**Protein abundance in a separate set of wild-type mouse T cells (rows 1–534 of 6951)**

Wild-type mouse T cells, measured as a separate set of three replicates, come from a study of how hypoxia remodels the endoplasmic reticulum in T cells. IRE1α is the ER stress sensor that splices XBP1 mRNA during the unfolded protein response. The study implicates IRE1α in inducing the ER-shaping protein CKAP4 in hypoxic T cells.

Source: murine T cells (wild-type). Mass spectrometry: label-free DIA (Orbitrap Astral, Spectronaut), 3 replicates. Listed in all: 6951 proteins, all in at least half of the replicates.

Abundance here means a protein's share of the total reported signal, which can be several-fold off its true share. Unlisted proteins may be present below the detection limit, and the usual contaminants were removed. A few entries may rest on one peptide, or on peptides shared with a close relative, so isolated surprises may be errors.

gene,protein name,amount (ppm)
Actb,"Actin, cytoplasmic 1",31000
H2bc7,Histone H2B type 1-F/J/L,20000
Gapdh,Glyceraldehyde-3-phosphate dehydrogenase,19000
Eno1,Alpha-enolase,14000
Ldha,L-lactate dehydrogenase A chain,11000
Pkm,Pyruvate kinase PKM,9700
Vim,Vimentin,8800
Aldoa,Fructose-bisphosphate aldolase A,8700
Tpi1,Triosephosphate isomerase,7400
Eef1a1,Elongation factor 1-alpha 1,7100
Ppia,Peptidyl-prolyl cis-trans isomerase A,6600
Hsp90ab1,Heat shock protein HSP 90-beta,6600
H2ac4/H2ac6/H2ac7/…,Histone H2A type 1-B,6400
Tubb5,Tubulin beta-5 chain,5500
Cfl1,Cofilin-1,5300
Pgk1,Phosphoglycerate kinase 1,4600
Tuba1b,Tubulin alpha-1B chain,4500
Tubb4b,Tubulin beta-4B chain,4400
Hspa8,Heat shock cognate 71 kDa protein,4400
Pgam1,Phosphoglycerate mutase 1,4200
Ncl,Nucleolin,4200
Mif,Macrophage migration inhibitory factor,4200
Lgals1,Galectin-1,4000
Hnrnpa2b1,Heterogeneous nuclear ribonucleoproteins A2/B1,3800
Pfn1,Profilin-1,3800
Ran,GTP-binding nuclear protein Ran,3100
Eif5a,Eukaryotic translation initiation factor 5A-1,3100
Rplp2,Large ribosomal subunit protein P2,3000
Ywhaz,14-3-3 protein zeta/delta,2900
Ptma,Prothymosin alpha,2900
Coro1a,Coronin-1A,2900
Pdia3,Protein disulfide-isomerase A3,2800
Lcp1,Plastin-2,2700
Hspe1,"10 kDa heat shock protein, mitochondrial",2500
Nme2,Nucleoside diphosphate kinase B,2500
Hnrnpa3,Heterogeneous nuclear ribonucleoprotein A3,2400
Srsf3,Serine/arginine-rich splicing factor 3,2400
Trap1,"Heat shock protein 75 kDa, mitochondrial",2300
Ywhab,14-3-3 protein beta/alpha,2300
Hspa5,Endoplasmic reticulum chaperone BiP,2200
Sh3bgrl3,SH3 domain-binding glutamic acid-rich-like protein 3,2200
Hsp90aa1,Heat shock protein HSP 90-alpha,2200
Tmsb10,Thymosin beta-10,2200
Eef2,Elongation factor 2,2200
Gzmb,"Granzyme B(G,H)",2100
Hnrnpk,Heterogeneous nuclear ribonucleoprotein K,2100
Rpl27a,Large ribosomal subunit protein uL15,2100
Tmsb4x,Thymosin beta-4,2100
Rpsa,Small ribosomal subunit protein uS2,2100
H4c1,Histone H4,2000
Tagln2,Transgelin-2,2000
Clic1,Chloride intracellular channel protein 1,1900
Anxa6,Annexin A6,1900
Arhgdia,Rho GDP-dissociation inhibitor 1,1900
Rps4x,Small ribosomal subunit protein eS4,1900
Mdh2,"Malate dehydrogenase, mitochondrial",1800
Tpm3,Tropomyosin alpha-3 chain,1800
Hnrnpu,Heterogeneous nuclear ribonucleoprotein U,1800
Hsp90b1,Endoplasmin,1800
Hnrnpa1,Heterogeneous nuclear ribonucleoprotein A1,1700
Stmn1,Stathmin,1700
Tkt,Transketolase,1700
Rdx,Radixin,1700
Hmgb1,High mobility group protein B1,1600
Hnrnpab,Heterogeneous nuclear ribonucleoprotein A/B,1600
Rps8,Small ribosomal subunit protein eS8,1600
Rpl15,Large ribosomal subunit protein eL15,1600
Ero1a,ERO1-like protein alpha,1600
Rps18,Small ribosomal subunit protein uS13,1600
Rps12,Small ribosomal subunit protein eS12,1600
Ywhag,14-3-3 protein gamma,1600
Txn,Thioredoxin,1600
Gpi,Glucose-6-phosphate isomerase,1500
Rps3a,Small ribosomal subunit protein eS1,1500
Ywhae,14-3-3 protein epsilon,1500
Rpl30,Large ribosomal subunit protein eL30,1500
Tubb2a,Tubulin beta-2A chain,1500
Hnrnpd,Heterogeneous nuclear ribonucleoprotein D0,1500
Atp5f1a,"ATP synthase F(1) complex subunit alpha, mitochondrial",1500
Mdh1,"Malate dehydrogenase, cytoplasmic",1500
Npm1,Nucleophosmin,1500
Rpl7,Large ribosomal subunit protein uL30,1500
P4hb,Protein disulfide-isomerase,1500
Set,Protein SET,1400
Anxa2,Annexin A2,1400
Anp32a,Acidic leucine-rich nuclear phosphoprotein 32 family member A,1400
Ywhah,14-3-3 protein eta,1400
Rplp0,Large ribosomal subunit protein uL10,1400
Capza1,F-actin-capping protein subunit alpha-1,1400
Arpc4,Actin-related protein 2/3 complex subunit 4,1400
Prdx1,Peroxiredoxin-1,1400
Rpl31,Large ribosomal subunit protein eL31,1400
S100a10,Protein S100-A10,1400
Rpl6,Large ribosomal subunit protein eL6,1400
Atp5f1b,"ATP synthase F(1) complex catalytic subunit beta, mitochondrial",1300
Rpl27,Large ribosomal subunit protein eL27,1300
Phgdh,D-3-phosphoglycerate dehydrogenase,1300
Rpl12,Large ribosomal subunit protein uL11,1300
Ranbp1,Ran-specific GTPase-activating protein,1300
Rps25,Small ribosomal subunit protein eS25,1300
Rps7,Small ribosomal subunit protein eS7,1300
Calr,Calreticulin,1300
Pcbp1,Poly(rC)-binding protein 1,1300
Anp32b,Acidic leucine-rich nuclear phosphoprotein 32 family member B,1200
Rpl29,Large ribosomal subunit protein eL29,1200
Hnrnpc,Heterogeneous nuclear ribonucleoproteins C1/C2,1200
Rpl5,Large ribosomal subunit protein uL18,1200
Cap1,Adenylyl cyclase-associated protein 1,1200
Fkbp1a,Peptidyl-prolyl cis-trans isomerase FKBP1A,1200
Park7,Parkinson disease protein 7 homolog,1200
Ptbp1,Polypyrimidine tract-binding protein 1,1200
Impdh2,Inosine-5'-monophosphate dehydrogenase 2,1200
Crip1,Cysteine-rich protein 1,1200
Hspd1,"60 kDa heat shock protein, mitochondrial",1200
Rps19,Small ribosomal subunit protein eS19,1200
Eftud2,116 kDa U5 small nuclear ribonucleoprotein component,1200
Rpl13a,Large ribosomal subunit protein uL13,1200
Cct8,T-complex protein 1 subunit theta,1200
Rpl7a,Large ribosomal subunit protein eL8,1100
Hnrnpf,Heterogeneous nuclear ribonucleoprotein F,1100
Sfpq,"Splicing factor, proline- and glutamine-rich",1100
Tpt1,Translationally-controlled tumor protein,1100
Myl6,Myosin light polypeptide 6,1100
Rpl10a,Large ribosomal subunit protein uL1,1100
Rps28,Small ribosomal subunit protein eS28,1100
Pcbp2,Poly(rC)-binding protein 2,1100
Cct3,T-complex protein 1 subunit gamma,1100
Myh9,Myosin-9,1100
Wdr1,WD repeat-containing protein 1,1100
Rpl19,Large ribosomal subunit protein eL19,1100
Rps13,Small ribosomal subunit protein uS15,1100
Rpl3,Large ribosomal subunit protein uL3,1100
Serbp1,SERPINE1 mRNA-binding protein 1,1100
Rplp1,Large ribosomal subunit protein P1,1100
S100a11,Protein S100-A11,1100
Kpnb1,Importin subunit beta-1,1100
Rpl8,Large ribosomal subunit protein uL2,1100
Cct6a,T-complex protein 1 subunit zeta,1000
Hnrnpdl,Heterogeneous nuclear ribonucleoprotein D-like,1000
Rps3,Small ribosomal subunit protein uS3,1000
Cbx3,Chromobox protein homolog 3,1000
Rpl4,Large ribosomal subunit protein uL4,1000
Hnrnph1,Heterogeneous nuclear ribonucleoprotein H,1000
Cndp2,Cytosolic non-specific dipeptidase,1000
Hmgb2,High mobility group protein B2,1000
Paics,Bifunctional phosphoribosylaminoimidazole carboxylase/phosphoribosylaminoimidazole succinocarboxamide synthetase,1000
Srsf1,Serine/arginine-rich splicing factor 1,1000
Rps2,Small ribosomal subunit protein uS5,990
Lgals3,Galectin-3,990
Rpl13,Large ribosomal subunit protein eL13,980
Rbm3,RNA-binding protein 3,960
Hnrnpl,Heterogeneous nuclear ribonucleoprotein L,960
Cnbp,CCHC-type zinc finger nucleic acid binding protein,960
Psma5,Proteasome subunit alpha type-5,960
Cct5,T-complex protein 1 subunit epsilon,960
Pabpc1,Polyadenylate-binding protein 1,950
Hprt1,Hypoxanthine-guanine phosphoribosyltransferase,950
Tardbp,TAR DNA-binding protein 43,950
Rps11,Small ribosomal subunit protein uS17,950
Myl12b,Myosin regulatory light chain 12B,930
Eef1g,Elongation factor 1-gamma,930
Rac1,Ras-related C3 botulinum toxin substrate 1,920
Arhgdib,Rho GDP-dissociation inhibitor 2,920
Cct4,T-complex protein 1 subunit delta,920
Cct2,T-complex protein 1 subunit beta,920
Lmnb1,Lamin-B1,910
Stip1,Stress-induced-phosphoprotein 1,910
Ddx5,Probable ATP-dependent RNA helicase DDX5,910
Rps9,Small ribosomal subunit protein uS4,910
Nme1,Nucleoside diphosphate kinase A,910
Rps6,Small ribosomal subunit protein eS6,900
Vcp,Transitional endoplasmic reticulum ATPase,890
Dpysl2,Dihydropyrimidinase-related protein 2,880
Rps5,Small ribosomal subunit protein uS7,880
Nap1l1,Nucleosome assembly protein 1-like 1,880
Calm1/Calm2/Calm3,Calmodulin-1,880
Khsrp,Far upstream element-binding protein 2,870
Rpl10,Large ribosomal subunit protein uL16,870
Prdx5,"Peroxiredoxin-5, mitochondrial",870
Pdia6,Protein disulfide-isomerase A6,870
Rpl23a,Large ribosomal subunit protein uL23,870
Rpl36a,Large ribosomal subunit protein eL42,860
Pik3ca,"Phosphatidylinositol 4,5-bisphosphate 3-kinase catalytic subunit alpha isoform",860
Tuba4a,Tubulin alpha-4A chain,850
Uba1,Ubiquitin-like modifier-activating enzyme 1,850
Pgd,"6-phosphogluconate dehydrogenase, decarboxylating",850
S100a4,Protein S100-A4,850
Psme1,Proteasome activator complex subunit 1,850
Ube2n,Ubiquitin-conjugating enzyme E2 N,840
Phb1,Prohibitin 1,840
Vdac1,Non-selective voltage-gated ion channel VDAC1,840
Eif4a1,Eukaryotic initiation factor 4A-I,840
Rack1,Small ribosomal subunit protein RACK1,840
Atic,Bifunctional purine biosynthesis protein ATIC,830
Cltc,Clathrin heavy chain 1,830
Slc25a5,ADP/ATP translocase 2,830
Prdx2,Peroxiredoxin-2,830
Pebp1,Phosphatidylethanolamine-binding protein 1,830
Arpc1b,Actin-related protein 2/3 complex subunit 1B,830
Hcls1,Hematopoietic lineage cell-specific protein,830
Psma1,Proteasome subunit alpha type-1,820
Macroh2a1,Core histone macro-H2A.1,810
Gdi2,Rab GDP dissociation inhibitor beta,800
Nono,Non-POU domain-containing octamer-binding protein,800
Pa2g4,Proliferation-associated protein 2G4,800
Ddx39b,Spliceosome RNA helicase Ddx39b,800
Rpl23,Large ribosomal subunit protein uL14,800
Pgm1,Phosphoglucomutase-1,790
Fubp1,Far upstream element-binding protein 1,790
Eef1d,Elongation factor 1-delta,790
Arf1,ADP-ribosylation factor 1,790
Thy1,Thy-1 membrane glycoprotein,780
Ppp2r1a,Serine/threonine-protein phosphatase 2A 65 kDa regulatory subunit A alpha isoform,780
Impa2,Inositol monophosphatase 2,780
Gzma,Granzyme A,780
Rps20,Small ribosomal subunit protein uS10,770
Psma4,Proteasome subunit alpha type-4,770
Rpl34,Large ribosomal subunit protein eL34,770
Galk1,Galactokinase,770
Capg,Macrophage-capping protein,770
Rpl9,Large ribosomal subunit protein uL6,770
Bsg,Basigin,770
Eef1b,Elongation factor 1-beta,760
Eif2s1,Eukaryotic translation initiation factor 2 subunit 1,760
Prdx4,Peroxiredoxin-4,750
Sumo2,Small ubiquitin-related modifier 2,740
Dars1,"Aspartate--tRNA ligase, cytoplasmic",740
Basp1,Brain acid soluble protein 1,740
Ptms,Parathymosin,740
Rpl11,Large ribosomal subunit protein uL5,740
H2ac20/Hist2h2aa1,Histone H2A type 2-C,740
Tpm4,Tropomyosin alpha-4 chain,730
Msn,Moesin,730
Prdx6,Peroxiredoxin-6,730
Cs,"Citrate synthase, mitochondrial",720
Cdc42,Cell division control protein 42 homolog,720
Hnrnpm,Heterogeneous nuclear ribonucleoprotein M,710
Rpl32,Large ribosomal subunit protein eL32,710
Hspa9,"Stress-70 protein, mitochondrial",710
Rpl17,Large ribosomal subunit protein uL22,700
Rpl18a,Large ribosomal subunit protein eL20,700
Psma7,Proteasome subunit alpha type-7,700
Gnai2,Guanine nucleotide-binding protein G(i) subunit alpha-2,700
Taldo1,Transaldolase,700
Ptges3,Prostaglandin E synthase 3,700
Pcna,Proliferating cell nuclear antigen,690
Myl6b,Myosin light chain 6B,690
Txnl1,Thioredoxin-like protein 1,690
Aco2,"Aconitate hydratase, mitochondrial",690
Rpl18,Large ribosomal subunit protein eL18,680
Rps27,Small ribosomal subunit protein eS27,680
Rps27a,Ubiquitin-ribosomal protein eS31 fusion protein,680
Rps14,Small ribosomal subunit protein uS11,680
Gart,Trifunctional purine biosynthetic protein adenosine-3,680
Gstp1,Glutathione S-transferase P 1,670
Rps15,Small ribosomal subunit protein uS19,670
Ahcy,Adenosylhomocysteinase,670
Eif4h,Eukaryotic translation initiation factor 4H,670
Rps26,Small ribosomal subunit protein eS26,670
Ruvbl2,RuvB-like 2,670
Rps23,Small ribosomal subunit protein uS12,670
H2-K1,"H-2 class I histocompatibility antigen, K-B alpha chain",670
Gimap4,GTPase IMAP family member 4,670
Usp24,Ubiquitin carboxyl-terminal hydrolase 24,670
Capzb,F-actin-capping protein subunit beta,660
Dnaja2,DnaJ homolog subfamily A member 2,660
Actr3,Actin-related protein 3,660
Fabp5,Fatty acid-binding protein 5,660
Pfkp,"ATP-dependent 6-phosphofructokinase, platelet type",660
Anp32e,Acidic leucine-rich nuclear phosphoprotein 32 family member E,660
Casp3,Caspase-3,660
Lsp1,Lymphocyte-specific protein 1,650
Rhoc,Rho-related GTP-binding protein RhoC,640
Crmp1,Dihydropyrimidinase-related protein 1,640
Arpc3,Actin-related protein 2/3 complex subunit 3,640
St13,Hsc70-interacting protein,640
Ddx17,Probable ATP-dependent RNA helicase DDX17,640
Rps17,Small ribosomal subunit protein eS17,640
Cct7,T-complex protein 1 subunit eta,630
Fus,RNA-binding protein FUS,630
Rab8a,Ras-related protein Rab-8A,630
Septin9,Septin-9,630
Naca,"Nascent polypeptide-associated complex subunit alpha, muscle-specific form",620
Ostf1,Osteoclast-stimulating factor 1,620
Pfkm,"ATP-dependent 6-phosphofructokinase, muscle type",620
Mthfd1l,"Monofunctional C1-tetrahydrofolate synthase, mitochondrial",620
Psma2,Proteasome subunit alpha type-2,620
Eif3c,Eukaryotic translation initiation factor 3 subunit C,620
Gna13,Guanine nucleotide-binding protein subunit alpha-13,610
Sri,Sorcin,610
Rap1a,Ras-related protein Rap-1A,610
Mcm6,DNA replication licensing factor MCM6,610
Ezr,Ezrin,610
Gnb2,Guanine nucleotide-binding protein G(I)/G(S)/G(T) subunit beta-2,610
Mthfd1,"C-1-tetrahydrofolate synthase, cytoplasmic",610
Ptpn6,Tyrosine-protein phosphatase non-receptor type 6,600
Dcps,m7GpppX diphosphatase,600
Sar1b,Small COPII coat GTPase SAR1B,600
Ndrg1,Protein NDRG1,600
Shmt2,"Serine hydroxymethyltransferase, mitochondrial",590
Psma6,Proteasome subunit alpha type-6,590
Mcm3,DNA replication licensing factor MCM3,590
Elavl1,ELAV-like protein 1,590
Rpl21,Large ribosomal subunit protein eL21,590
Gmfb,Glia maturation factor beta,590
Clta,Clathrin light chain A,580
Hars1,"Histidine--tRNA ligase, cytoplasmic",580
Prps1,Ribose-phosphate pyrophosphokinase 1,580
Psat1,Phosphoserine aminotransferase,580
H3c1,Histone H3.1,580
Arhgap10,Rho GTPase-activating protein 10,570
Cotl1,Coactosin-like protein,570
Rpl35a,Large ribosomal subunit protein eL33,570
Glrx,Glutaredoxin-1,570
Rbmxl1,"RNA binding motif protein, X-linked-like-1",570
Rpl36,Large ribosomal subunit protein eL36,560
Rpl14,Large ribosomal subunit protein eL14,560
Ddx39a,ATP-dependent RNA helicase DDX39A,560
Mt1,Metallothionein-1,560
Srm,Spermidine synthase,560
Fasn,Fatty acid synthase,560
Themis,Protein THEMIS,560
Capza2,F-actin-capping protein subunit alpha-2,560
Srsf4,Serine/arginine-rich splicing factor 4,560
Septin7,Septin-7,560
Srsf7,Serine/arginine-rich splicing factor 7,560
Ruvbl1,RuvB-like 1,560
Hnrnpa0,Heterogeneous nuclear ribonucleoprotein A0,550
Cad,Multifunctional protein CAD,550
Tln1,Talin-1,550
Gmfg,Glia maturation factor gamma,550
Tra2b,Transformer-2 protein homolog beta,540
Rps29,Small ribosomal subunit protein uS14,540
Rps16,Small ribosomal subunit protein uS9,540
Ybx1,Y-box-binding protein 1,540
Rnh1,Ribonuclease inhibitor,540
Lta4h,Leukotriene A-4 hydrolase,540
Fdps,Farnesyl pyrophosphate synthase,540
Naa25,"N-alpha-acetyltransferase 25, NatB auxiliary subunit",530
Rpl28,Large ribosomal subunit protein eL28,530
Fbl,rRNA 2'-O-methyltransferase fibrillarin,530
Tgm2,Protein-glutamine gamma-glutamyltransferase 2,530
Srsf2,Serine/arginine-rich splicing factor 2,530
Psmd11,26S proteasome non-ATPase regulatory subunit 11,520
Dut,Deoxyuridine 5'-triphosphate nucleotidohydrolase,520
Sars1,"Serine--tRNA ligase, cytoplasmic",520
Snrnp70,U1 small nuclear ribonucleoprotein 70 kDa,520
Chmp4b,Charged multivesicular body protein 4b,520
Dhx9,ATP-dependent RNA helicase A,510
Psmd2,26S proteasome non-ATPase regulatory subunit 2,510
Nt5c,"5'(3')-deoxyribonucleotidase, cytosolic type",510
Slc2a3,"Solute carrier family 2, facilitated glucose transporter member 3",510
Vars1,Valine--tRNA ligase,510
Ddx1,ATP-dependent RNA helicase DDX1,510
Akr1b1,Aldo-keto reductase family 1 member B1,510
Rbm39,RNA-binding protein 39,510
Pabpn1,Polyadenylate-binding protein 2,510
Psmb10,Proteasome subunit beta type-10,510
Psmb6,Proteasome subunit beta type-6,500
Ppa1,Inorganic pyrophosphatase,500
Septin11,Septin-11,500
Actr2,Actin-related protein 2,500
Immt,MICOS complex subunit Mic60,500
Rab11b,Ras-related protein Rab-11B,500
Farsb,Phenylalanine--tRNA ligase beta subunit,500
Rabepk,Rab9 effector protein with kelch motifs,500
Ube2m,NEDD8-conjugating enzyme Ubc12,500
Hdgf,Hepatoma-derived growth factor,500
Csnk2a1,Casein kinase II subunit alpha,490
Supt6h,Transcription elongation factor SPT6,490
Nampt,Nicotinamide phosphoribosyltransferase,490
Psmd7,26S proteasome non-ATPase regulatory subunit 7,490
Psmc5,26S proteasome regulatory subunit 8,490
Slc3a2,Amino acid transporter heavy chain SLC3A2,490
Hk1,Hexokinase-1,490
Atp5f1d,"ATP synthase F(1) complex subunit delta, mitochondrial",490
Flna,Filamin-A,490
Tcp1,T-complex protein 1 subunit alpha,490
Vasp,Vasodilator-stimulated phosphoprotein,490
Snrpb/Snrpn,Small nuclear ribonucleoprotein-associated protein B,480
Rab35,Ras-related protein Rab-35,480
Tuba3a,Tubulin alpha-3 chain,480
H2az1/H2az2,Histone H2A.Z,480
Cyrib,CYFIP-related Rac1 interactor B,480
Rhog,Rho-related GTP-binding protein RhoG,480
Cdv3,Protein CDV3,480
Snd1,Staphylococcal nuclease domain-containing protein 1,480
Rbbp4,Histone-binding protein RBBP4,480
Anxa5,Annexin A5,470
Erp29,Endoplasmic reticulum resident protein 29,470
Sf3a3,Splicing factor 3A subunit 3,470
Rab6a,Ras-related protein Rab-6A,470
Pak2,Serine/threonine-protein kinase PAK 2,470
Tnpo1,Transportin-1,470
Ndufa10,"NADH dehydrogenase [ubiquinone] 1 alpha subcomplex subunit 10, mitochondrial",470
Psme2,Proteasome activator complex subunit 2,470
Eral1,"GTPase Era, mitochondrial",470
Psmd4,26S proteasome non-ATPase regulatory subunit 4,460
Impdh1,Inosine-5'-monophosphate dehydrogenase 1,460
Syncrip,Heterogeneous nuclear ribonucleoprotein Q,460
G3bp1,Ras GTPase-activating protein-binding protein 1,460
Rac2,Ras-related C3 botulinum toxin substrate 2,460
Ptprc,Receptor-type tyrosine-protein phosphatase C,460
Arhgef1,Rho guanine nucleotide exchange factor 1,460
Dbnl,Drebrin-like protein,460
Rpl37a,Large ribosomal subunit protein eL43,460
Actn4,Alpha-actinin-4,460
Eif3i,Eukaryotic translation initiation factor 3 subunit I,460
Ak2,"Adenylate kinase 2, mitochondrial",460
Eprs1,Bifunctional glutamate/proline--tRNA ligase,450
Ccdc12,Coiled-coil domain-containing protein 12,450
Mcm2,DNA replication licensing factor MCM2,450
Pdcd6ip,Programmed cell death 6-interacting protein,450
Hspa4,Heat shock 70 kDa protein 4,450
Acly,ATP-citrate synthase,450
Aldoc,Fructose-bisphosphate aldolase C,450
Nolc1,Nucleolar and coiled-body phosphoprotein 1,450
Etfb,Electron transfer flavoprotein subunit beta,450
Ppid,Peptidyl-prolyl cis-trans isomerase D,450
Sarnp,SAP domain-containing ribonucleoprotein,450
Prdx3,"Thioredoxin-dependent peroxide reductase, mitochondrial",440
Yars1,"Tyrosine--tRNA ligase, cytoplasmic",440
Ddb1,DNA damage-binding protein 1,440
U2af1,Splicing factor U2AF 35 kDa subunit,440
Ppp1ca,Serine/threonine-protein phosphatase PP1-alpha catalytic subunit,440
Fau,Ubiquitin-like FUBI-ribosomal protein eS30 fusion protein,440
Sugt1,Protein SGT1 homolog,440
Arpc5,Actin-related protein 2/3 complex subunit 5,440
Sf3b3,Splicing factor 3B subunit 3,440
Eif4b,Eukaryotic translation initiation factor 4B,440
Pdia4,Protein disulfide-isomerase A4,430
H2-D1,"H-2 class I histocompatibility antigen, D-B alpha chain",430
Nans,N-acetylneuraminate-9-phosphate synthase,430
Psmb9,Proteasome subunit beta type-9,430
S100a6,Protein S100-A6,430
Dazap1,DAZ-associated protein 1,430
Cdc37,Hsp90 co-chaperone Cdc37,430
Pde12,"2',5'-phosphodiesterase 12",420
Cse1l,Exportin-2,420
Eif2s3x,"Eukaryotic translation initiation factor 2 subunit 3, X-linked",420
Adh5,Alcohol dehydrogenase class-3,410
Septin6,Septin-6,410
Eif4g1,Eukaryotic translation initiation factor 4 gamma 1,410
Ube2l3,Ubiquitin-conjugating enzyme E2 L3,410
Ppib,Peptidyl-prolyl cis-trans isomerase B,410
Eif6,Eukaryotic translation initiation factor 6,410
Cmpk1,UMP-CMP kinase,410
Snu13,NHP2-like protein 1,410
Srsf6,Serine/arginine-rich splicing factor 6,410
Ddx3x,ATP-dependent RNA helicase DDX3X,410
Eif1a,Eukaryotic translation initiation factor 1A,410
Gars1,Glycine--tRNA ligase,410
Pfkl,"ATP-dependent 6-phosphofructokinase, liver type",410
Selenbp1,Methanethiol oxidase,400
Sf1,Splicing factor 1,400
Anxa7,Annexin A7,400
Fkbp2,Peptidyl-prolyl cis-trans isomerase FKBP2,400
Dbi,Acyl-CoA-binding protein,400
Acot7,Cytosolic acyl coenzyme A thioester hydrolase,400
Ywhaq,14-3-3 protein theta,400
Wipf1,WAS/WASL-interacting protein family member 1,400
Tes,Testin,400
Dhx15,ATP-dependent RNA helicase DHX15,400
Shmt1,"Serine hydroxymethyltransferase, cytosolic",400
Snrpa1,U2 small nuclear ribonucleoprotein A',390
Txndc12,Thioredoxin domain-containing protein 12,390
Septin2,Septin-2,390
Eif2a,Eukaryotic translation initiation factor 2A,390
Snrpd3,Small nuclear ribonucleoprotein Sm D3,390
Glrx3,Glutaredoxin-3,390
Ewsr1,RNA-binding protein EWS,390
Nsfl1c,NSFL1 cofactor p47,390
Nasp,Nuclear autoantigenic sperm protein,390
Glud1,"Glutamate dehydrogenase 1, mitochondrial",390
Psmc1,26S proteasome regulatory subunit 4,390
Copz1,Coatomer subunit zeta-1,390
Lasp1,LIM and SH3 domain protein 1,390
Arf6,ADP-ribosylation factor 6,390
Vdac2,Non-selective voltage-gated ion channel VDAC2,390
Lsm8,U6 snRNA-associated Sm-like protein LSm8,390
Eif4a3,Eukaryotic initiation factor 4A-III,390
Rps10,Small ribosomal subunit protein eS10,380
Tufm,"Elongation factor Tu, mitochondrial",380
Hint1,Adenosine 5'-monophosphoramidase HINT1,380
Gmps,GMP synthase [glutamine-hydrolyzing],380
Kars1,Lysine--tRNA ligase,380
Btf3,Transcription factor BTF3,380
Pgp,Glycerol-3-phosphate phosphatase,380
Nsun2,RNA cytosine C(5)-methyltransferase NSUN2,380
Prkcsh,Glucosidase 2 subunit beta,380
Nherf1,Na(+)/H(+) exchange regulatory cofactor NHE-RF1,380
Fermt3,Fermitin family homolog 3,380
Nudc,Nuclear migration protein nudC,380
Psmc4,26S proteasome regulatory subunit 6B,380
Vdac3,Non-selective voltage-gated ion channel VDAC3,380
Mapre1,Microtubule-associated protein RP/EB family member 1,380
Rbbp7,Histone-binding protein RBBP7,370
Psmc2,26S proteasome regulatory subunit 7,370
Rpl26,Large ribosomal subunit protein uL24,370
Psmb1,Proteasome subunit beta type-1,370
Ipo5,Importin-5,370
Mt2,Metallothionein-2,370
Iqgap1,Ras GTPase-activating-like protein IQGAP1,370
Mtx2,Metaxin-2,370
Atxn2l,Ataxin-2-like protein,370
Myh10,Myosin-10,370
Grb2,Growth factor receptor-bound protein 2,370
Copa,Coatomer subunit alpha,370
Rcc2,Protein RCC2,370
Snrpa,U1 small nuclear ribonucleoprotein A,360
Alyref2,Aly/REF export factor 2,360
Psmc3,26S proteasome regulatory subunit 6A,360
Ssrp1,FACT complex subunit SSRP1,360
Rps21,Small ribosomal subunit protein eS21,360
Rpl35,Large ribosomal subunit protein uL29,360
Ranbp2,E3 SUMO-protein ligase RanBP2,360
Pgls,6-phosphogluconolactonase,360
Fkbp4,Peptidyl-prolyl cis-trans isomerase FKBP4,360
Prep,Prolyl endopeptidase,360
Mtpn,Myotrophin,360
Eif3l,Eukaryotic translation initiation factor 3 subunit L,360
Tubb6,Tubulin beta-6 chain,360
Erh,Enhancer of rudimentary homolog,360
Eif3g,Eukaryotic translation initiation factor 3 subunit G,360
Slc25a4,ADP/ATP translocase 1,350
Rab7a,Ras-related protein Rab-7a,350
Ahsa1,Activator of 90 kDa heat shock protein ATPase homolog 1,350
Ube2v1,Ubiquitin-conjugating enzyme E2 variant 1,350
Arcn1,Coatomer subunit delta,350
Atm,Serine-protein kinase ATM,350
Hdac1,Histone deacetylase 1,350
U2af2,Splicing factor U2AF 65 kDa subunit,350
Fkbp5,Peptidyl-prolyl cis-trans isomerase FKBP5,350
Sash3,SAM and SH3 domain-containing protein 3,350

Cytoplasmic actin, histones, glycolytic enzymes, vimentin and chaperones such as HSP90 and HSC70 lead the list, which is typical of proliferating lymphocytes. Granzyme B and the ER chaperones BiP and PDIA3 are also prominent, consistent with activated T cells that carry a substantial secretory load.